PCBP4 Poly(rC)-binding protein 4, Homo sapiens

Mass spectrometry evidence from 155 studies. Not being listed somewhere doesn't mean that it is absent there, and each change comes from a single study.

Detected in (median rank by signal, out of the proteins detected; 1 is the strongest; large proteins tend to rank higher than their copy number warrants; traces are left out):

• HD-MB03 cells	#420 of 4300 (2 studies, 320 to 530)
• brain organoids (Homo sapiens with Oropouche virus)	#580 of 5200 (1 study)
• MelJuSo cells	#760 of 6700 (1 study)
• Mast97 cells	#1300 of 8700 (1 study)
• MAST109 cells	#1300 of 8700 (1 study)
• occipital cortex	#870 of 3800 (1 study)
• KCNR cells	#1300 of 8700 (1 study)
• retina	#1000 of 4100 (2 studies, 700 to 1300)
• adrenal gland	#1100 of 3600 (1 study)
• iPSC-derived neurons	#1500 of 6900 (5 studies, 430 to 2100)
• medulla oblongata	#1100 of 2900 (1 study)
• induced neurons	#1600 of 5900 (5 studies, 750 to 3200)
• ovary	#1100 of 2300 (1 study)
• D283 Med cells	#2200 of 9600 (1 study)
• thyroid	#1100 of 2200 (1 study)
• MD55A3 cells	#2200 of 7700 (1 study)
• parietal cortex	#1500 of 3700 (1 study)
• neural stem cells	#2400 of 8400 (2 studies, 990 to 3700)
• neural progenitor cells	#2400 of 7300 (3 studies, 1100 to 3600)
• LUHMES cells	#2000 of 4700 (2 studies, 2000 to 2100)
• iPSC-derived midbrain progenitor cells	#2500 of 6700 (1 study)
• white matter	#2600 of 6900 (1 study)
• iPSC-derived dopaminergic neurons	#3000 of 8800 (1 study)
• patient-derived glioblastoma cells	#2100 of 4100 (1 study)
• fibroblasts (Homo sapiens with human cytomegalovirus)	#2800 of 6600 (1 study)
• SK-MEL-147 cells	#3100 of 8000 (1 study)
• retinal pigment epithelium	#2900 of 7100 (1 study)
• BT-549 cells	#3000 of 7500 (1 study)
• SK-N-BE(2) cells	#3000 of 7600 (1 study)
• brainstem organoids	#1900 of 3000 (1 study)
• ARPE-19 cells	#2900 of 6600 (2 studies, 1800 to 4100)
• A375 cells	#2900 of 6100 (9 studies, middle half 2600 to 3400)
• fibroblasts (Homo sapiens with Human betaherpesvirus 5)	#3200 of 6900 (1 study)
• fibroblasts	#3200 of 7000 (2 studies, 2400 to 4100)
• HFFF-TERT fibroblasts (Homo sapiens with Vaccinia virus)	#3200 of 6900 (2 studies, 3000 to 3400)
• A375R cells	#3000 of 5600 (1 study)
• HFFF-TERT fibroblasts	#3300 of 6900 (2 studies, 3000 to 3600)
• HAP1 cells	#3500 of 7300 (2 studies, 3200 to 3800)
• mesenchymal stem cells	#3600 of 7500 (1 study)
• SUM159PT cells	#3300 of 6400 (3 studies, 3100 to 5000)
• iPSC-derived retinal pigment epithelium	#3600 of 7600 (1 study)
• SH-SY5Y cells	#3900 of 8400 (7 studies, 2000 to 6400)
• HepG2 cells	#3400 of 6300 (8 studies, middle half 3300 to 4100)
• medulloblastoma	#3800 of 7700 (2 studies, 3000 to 4600)
• iPSC-derived neural cells	#3900 of 8300 (1 study)
• Huh7 cells	#4300 of 9800 (3 studies, 4200 to 6000)
• cerebral organoids	#3200 of 5100 (2 studies, 2300 to 4100)
• double-positive cells	#3500 of 5800 (1 study)
• iPSC-derived neuronal cells	#4000 of 7600 (1 study)
• neurons	#3500 of 5800 (1 study)
• HFFF-TERT fibroblasts (Homo sapiens with human cytomegalovirus)	#4000 of 7300 (1 study)
• HFFF-TERT fibroblasts (Homo sapiens with Human betaherpesvirus 5)	#3800 of 6200 (1 study)
• fibroblasts (Homo sapiens with Murine respirovirus)	#4100 of 7300 (1 study)
• U2OS cells	#4100 of 7000 (4 studies, 3000 to 6700)
• melanoma cells	#4300 of 7400 (1 study)
• medulloblastoma tumor	#4600 of 8300 (1 study)
• SW620 cells	#4400 of 7200 (2 studies, 4000 to 4700)
• MRC-5 cells	#4100 of 5900 (1 study)
• WM239A cells	#4500 of 7200 (1 study)
• luminal progenitor cells	#4000 of 5800 (1 study)
• MRC-5 cells (Homo sapiens with Simian adenovirus Y25 with Severe acute respiratory syndrome coronavirus 2)	#4100 of 5900 (1 study)
• OPM-2 cells	#4800 of 8100 (1 study)
• Merkel cell carcinoma xenograft tumor (Homo sapiens with Mus musculus)	#5500 of 11000 (1 study)
• MDA-MB-231 cells	#4400 of 6400 (3 studies, 3300 to 6300)
• BLM cells	#4800 of 7700 (1 study)
• HFFF2 cells (Homo sapiens with Human betaherpesvirus 5)	#4500 of 6800 (1 study)
• HFFF2 cells	#4500 of 6700 (1 study)
• HT-1080 cells	#5200 of 8500 (2 studies, 5100 to 5200)
• SaOS-2 cells	#4700 of 7000 (1 study)
• cardiac endothelial cells	#5300 of 8400 (1 study)
• SW480 cells	#5300 of 8200 (4 studies, 3600 to 6100)
• SEM cells	#5300 of 8100 (1 study)
• blood outgrowth endothelial cells	#5400 of 8300 (1 study)
• SK-MEL-2 cells	#5300 of 8000 (1 study)
• foreskin fibroblasts	#5600 of 9000 (1 study)
• COR-L24 cells	#5500 of 8500 (1 study)
• aortic endothelial cells	#5600 of 8600 (1 study)
• SK-MEL-28 cells	#6400 of 11000 (1 study)
• HCT116 cells	#5800 of 8800 (4 studies, 5000 to 6600)
• iPSC-derived cardiomyocytes	#6500 of 11000 (1 study)
• NCI-H1975 cells	#5500 of 7900 (1 study)
• lymphoma cell lines	#6000 of 9100 (1 study)
• 1321N1 cells	#6600 of 11000 (1 study)
• embryoid bodies	#6200 of 9000 (1 study)
• LS180 cells	#7100 of 11000 (1 study)

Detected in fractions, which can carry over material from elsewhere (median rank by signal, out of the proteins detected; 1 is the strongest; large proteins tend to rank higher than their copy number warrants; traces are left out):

• retina, lysis buffer extract	#77 of 4400 (1 study)
• retina, RIPA buffer extract	#170 of 4600 (1 study)
• hippocampus, lysis buffer extract	#180 of 4300 (1 study)
• hippocampus, RIPA buffer extract	#310 of 4200 (1 study)
• HD-MB03 cells, nucleus	#350 of 2200 (1 study)

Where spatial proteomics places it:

• nucleus (UniProt gives cytoplasm)	U2OS cells, NCI-H1975 cells
• cytosol	SGBS preadipocytes

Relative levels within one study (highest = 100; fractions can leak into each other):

• HCC1187 cells 100, HCC1569 cells 81, BT-549 cells 44, HCC1937 cells 43, down to MCF7 cells 23
• HCC2157 cells 100, MDA-MB-231 cells 27, BT-549 cells 26, MDA-MB-453 cells 25, down to MDA-MB-468 cells 20
• A375 cells 100, RPMI-7951 cells 38, G-361 cells 35, SH-4 cells 31, down to SK-MEL-1 cells 6
• CCRF-HSB-2 cells 100, 697 cells 71, COG-LL-402h cells 62, HAL-01 cells 61, down to MN-60 cells 12
• Hep3B cells 100, SNU-182 cells 83, Huh7 cells 67, PH5CH hepatocytes 55, down to HepG2 cells 30
• SK-MEL-147 cells 100, BLM cells 34, SK-MEL-2 cells 28, NCI-H1975 cells 24, down to Jurkat cells 3
• Hep3B cells 100, SNU-182 cells 82, Huh7 cells 67, PH5CH cells 55, down to HepG2 cells 30

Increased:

• STBD1 siRNA knockdown vs control siRNA — human clear cell renal cell carcinoma (ccRCC) cell line cells — 2.5-fold (n=3)
• cortical organoids (BrainPhys medium) vs undifferentiated iPSCs — 10-week cortical organoids differentiated from human induced pluripotent stem cells vs human induced pluripotent stem cells (UCLiOO017-A-1 line) — quantified only in BrainPhys organoid (n=3)
• 14 days of differentiation (PBS) vs undifferentiated — human neural stem cells differentiated in culture for 14 days vs human neural stem cells in culture — 1.9-fold (n=3)
• embryoid bodies vs iPSCs — embryoid bodies differentiated from human hi12 iPSCs vs human hi12 induced pluripotent stem cells — 7.5-fold (n=3)
• embryoid body differentiation vs undifferentiated stem cells — embryoid bodies differentiated from human H9 embryonic stem cells vs human H9 embryonic stem cells — 1.5-fold (n=3)
• gefitinib-resistant HCC827/GR vs parental HCC827 — human HCC827 lung adenocarcinoma cells — quantified only in GR resistant (n=3)
• abasic-modified miR-34a vs negative control siRNA — human HEK293T cells — 1.3-fold (n=5)
• abasic-modified miR-34a vs wild-type miR-34a — human HEK293T cells — 1.3-fold (n=5)
• Ngn2-induced neurons (18 days) vs hiPSCs — human hiPSC-derived Ngn2-induced neurons vs human hiPSCs — 17-fold (n=2)
• day 1 vs day 0 of neuronal differentiation — H9 human embryonic stem cells differentiating into induced neurons by NGN2 induction — 9.3-fold (n=2)
• day 2 vs day 0 of neuronal differentiation — H9 human embryonic stem cells differentiating into induced neurons by NGN2 induction — 11-fold (n=2)
• day 4 vs day 0 of neuronal differentiation — H9 human embryonic stem cells differentiating into induced neurons by NGN2 induction — 9-fold (n=2)
• day 6 vs day 0 of neuronal differentiation — H9 human embryonic stem cells differentiating into induced neurons by NGN2 induction — 9.8-fold (n=2); this study has 4 more such comparisons
• 9 days of differentiation vs undifferentiated iPSCs — human iPSC-derived NGN2-induced glial-free excitatory neurons (igNeurons) differentiated from iPSCs — quantified only in Day 9 (n=3)
• day 40 neurons vs undifferentiated iPSCs — human iPSC-derived NGN2-induced glial-free excitatory neurons (igNeurons) differentiated from iPSCs — quantified only in Day 40 (n=3)
• day 7 of neuronal induction vs undifferentiated iPSCs — human iPSC-derived cells carrying doxycycline-inducible NGN2, cultured feeder-free — 41-fold (n=3)
• day 14 of neuronal induction vs undifferentiated iPSCs — human iPSC-derived cells carrying doxycycline-inducible NGN2, cultured feeder-free — 35-fold (n=3)
• iPSC-derived endothelial cells (day 21) vs undifferentiated iPSCs — human iPSC-derived endothelial cells vs human induced pluripotent stem cells — 2.2-fold (n=3)
• day 17 of differentiation vs day 0 — human induced pluripotent stem cells differentiated into keratinocytes in culture — 2.5-fold (n=5)
• passage 0 vs day 17 of differentiation — human induced pluripotent stem cells differentiated into keratinocytes in culture — 1.6-fold (n=5)
• day 3 of neuronal differentiation vs undifferentiated iPSCs — human KOLF2.1J iPSCs differentiated into neurons in culture — 28-fold (n=5)
• day 7 of neuronal differentiation vs undifferentiated iPSCs — human KOLF2.1J iPSCs differentiated into neurons in culture — 33-fold (n=5)
• day 10 of neuronal differentiation vs undifferentiated iPSCs — human KOLF2.1J iPSCs differentiated into neurons in culture — 25-fold (n=5)
• day 14 of neuronal differentiation vs undifferentiated iPSCs — human KOLF2.1J iPSCs differentiated into neurons in culture — 21-fold (n=5); this study has 2 more such comparisons
• day 1 vs day 0 of doxycycline-induced NGN3 differentiation — human NGN3-inducible iPSC-derived neurons (NGN3m line) differentiated in culture — quantified only in Day 1 (n=3)
• day 3 vs day 0 of doxycycline-induced NGN3 differentiation — human NGN3-inducible iPSC-derived neurons (NGN3m line) differentiated in culture — quantified only in Day 3 (n=3)
• day 5 vs day 0 of doxycycline-induced NGN3 differentiation — human NGN3-inducible iPSC-derived neurons (NGN3m line) differentiated in culture — quantified only in Day 5 (n=3)
• day 4 of differentiation vs day 0 iPSCs — human Ff-I01 iPSCs differentiated into hepatocyte-like cells in 2D culture — 3.5-fold (n=2)
• day 7 of differentiation vs day 0 iPSCs — human Ff-I01 iPSCs differentiated into hepatocyte-like cells in 2D culture — 4.6-fold (n=3)
• day 9 of differentiation vs day 0 iPSCs — human Ff-I01 iPSCs differentiated into hepatocyte-like cells in 2D culture — 2-fold (n=3)
• day 11 of differentiation vs day 0 iPSCs — human Ff-I01 iPSCs differentiated into hepatocyte-like cells in 2D culture — 1.6-fold (n=3)
• erdafitinib-resistant vs parental — human JMSU1 bladder cancer cells — 1.7-fold (n=3)
• chronic BRAF-inhibitor resistant vs parental, both DMSO-treated — human K029A melanoma cells — 1.8-fold (n=3)
• differentiation day 2 (48 h) vs proliferating myoblasts (day -1) — immortalized human KM155C25 skeletal muscle satellite cells — 1.3-fold (n=3)
• differentiation day 3 (72 h) vs proliferating myoblasts (day -1) — immortalized human KM155C25 skeletal muscle satellite cells — 1.4-fold (n=3)
• differentiation day 4 (96 h) vs proliferating myoblasts (day -1) — immortalized human KM155C25 skeletal muscle satellite cells — 1.3-fold (n=3)
• day 15 of differentiation vs day 0, wild type — human LUHMES cells differentiated towards neurons in culture — 1.9-fold (n=3)
• large cell neuroendocrine carcinoma vs adenocarcinoma — early-stage non-small cell lung cancer tumours — 1.8-fold (n=10)
• doxycycline-induced expanded PABPN1 (Ala16) vs vehicle — cytosolic fraction of human MB135 myoblasts with inducible PABPN1 Ala16 — 2.1-fold (n=3)
• tamoxifen-resistant (TAMR) cells with 4-hydroxytamoxifen vs parental cells in normal medium — human MCF7 breast cancer cells — 2-fold (n=3)
• TA shRNA knockdown vs wild type (10 days) — human MKL-1 Merkel cell carcinoma cells — 1.8-fold (n=3)
• PMA (96 h) vs untreated — human MO3.13 oligodendroglial cell line — 1.5-fold (n=3)
• PMA vs untreated — human MO3.13 oligodendroglial cell line — 1.5-fold (n=3)
• doxycycline-induced CDS2 knockout vs DMSO vehicle — human OMM2.5 uveal melanoma cells expressing Cas9 with a doxycycline-inducible CDS2 sgRNA — 1.3-fold (n=3)
• TA shRNA knockdown vs no knockdown, both with doxycycline for 9 days — human WaGa Merkel cell carcinoma cells — 2.4-fold (n=3)
• TA shRNA knockdown vs wild type (10 days) — human WaGa Merkel cell carcinoma cells — 2.3-fold (n=3)

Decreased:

• CR-1-31-B (10 nM, 36 h) vs DMSO — BRAF-inhibitor-resistant human A375R melanoma cells selected with PLX4032 — 1.7-fold (n=4)
• SARS-CoV-2 infection vs mock — primary human brain astrocytes cultured from healthy cortical tissue — 1.3-fold (n=3)
• HIV-1 and SARS-CoV-2 co-infection vs mock — primary human brain astrocytes cultured from healthy cortical tissue — 1.3-fold (n=3)
• prototypic OROV BeAn infection vs mock — brain organoids derived from human induced pluripotent stem cells — 2.7-fold (n=3)
• directed maturation protocol vs serum-free protocol — human pluripotent stem cell-derived cardiac organoids — 3.7-fold (n=4)
• Torin plus ATR inhibitor vs Torin alone — cultured human cells (FamC set) — 1.4-fold (n=4)
• Torin vs DMSO — cultured human cells (FamB set) — 1.4-fold (n=4)
• Q-VD-OPh vs DMSO vehicle — normal human epidermal keratinocytes cultured from neonatal foreskin — 3.7-fold (n=3)
• 5 µM FRB56 vs untreated — patient-derived GNS166 glioma stem cells cultured as adherent neural stem cell cultures — 1.7-fold (n=4)
• auxin-induced UPF1 depletion (18 h) vs DMSO — human HCT116 cells with auxin-inducible degron-tagged UPF1 — 1.5-fold (n=5)
• narciclasine (24 h) vs DMSO — human HMC3 microglial cells — 2.4-fold (n=3)
• 10 mM FAC vs untreated — human Huh7 hepatoma cells — 1.5-fold (n=4)
• DMAG-17 (3 days) vs untreated — proliferative early-passage human IMR90 lung fibroblasts — 2.8-fold (n=3)
• serum starvation (0.01% FBS, 1 day) vs complete medium — proliferative early-passage human IMR90 lung fibroblasts — 1.9-fold (n=3)
• day 15 vs day 9 of differentiation — human iPSC-derived NGN2-induced glial-free excitatory neurons (igNeurons) differentiated from iPSCs — 1.5-fold (n=3)
• ATG12 knockout vs wild type — human H9 embryonic stem cell-derived induced neurons at day 20 of differentiation — 1.4-fold (n=4)
• 1000 nM PTN vs untreated — human iPSC-derived microglia-like cells — 1.9-fold (n=4)
• HSV-1 (MOI 0.1, 5 days) vs mock infection — human iPSC-derived (KOLF2.1J) neurons differentiated for 21 days — 1.6-fold (n=3)
• aortic valve stenosis vs mitral valve regurgitation — left ventricular myocardial tissue of human adults — 2-fold (n=17)
• JPH203 vs untreated — human MIA PaCa-2 pancreatic cancer cells — 1.3-fold (n=3)
• RMC-7977 (168 h) vs DMSO — human PANC-1 pancreatic cancer cells — 1.6-fold (n=3)
• day 59 duct-like organoids vs day 13 pancreatic progenitors — pancreatic cells differentiated in vitro from human embryonic stem cell line HUES8 — 3.7-fold (n=3)
• compound T (48 h) vs DMSO — human PC3 cells — 2.4-fold (n=3)
• 12 h after enzymatic dissociation vs undissociated monolayer — human induced pluripotent stem cell-derived retinal pigment epithelium monolayers — 1.9-fold (n=3)
• 48 h after enzymatic dissociation vs undissociated monolayer — human induced pluripotent stem cell-derived retinal pigment epithelium monolayers — 1.7-fold (n=3)
• 10 µM TBBPA vs DMSO (4 days) — in vitro differentiated human SGBS adipocytes — quantified only in DMSO 4 days (n=4)
• rosiglitazone vs DMSO (8 days) — in vitro differentiated human SGBS adipocytes — 1.7-fold (n=3)
• 10 µM TBBPA vs DMSO (8 days) — in vitro differentiated human SGBS adipocytes — quantified only in DMSO 8 days (n=4)
• 10 µM TCBPA vs DMSO (8 days) — in vitro differentiated human SGBS adipocytes — 2.8-fold (n=4)
• hypoxia vs normoxia, both at pH 7.4 — human SW1222 colorectal cancer cells — 1.6-fold (n=3)
• temozolomide for 6 days vs untreated — human U251 glioblastoma cells under continuous temozolomide treatment — 3.1-fold (n=5)
• temozolomide for 10 days vs untreated — human U251 glioblastoma cells under continuous temozolomide treatment — 1.7-fold (n=5)
• temozolomide for 21 days vs untreated — human U251 glioblastoma cells under continuous temozolomide treatment — 1.5-fold (n=5)

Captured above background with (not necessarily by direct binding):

• TurboID-PML wild type vs TurboID alone — streptavidin pull-downs from human U2OS cell lines stably expressing TurboID constructs — quantified only in PML WT (n=3)

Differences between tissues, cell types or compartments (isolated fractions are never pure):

• nuclear fraction vs cytoplasmic fraction — Homo sapiens HEK293F cells — quantified only in nucleus input (n=4)

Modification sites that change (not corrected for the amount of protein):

• S372 phosphorylation (P57723): 10% serum (10 min) vs untreated — human ML-1 cells — 6-fold higher (n=4)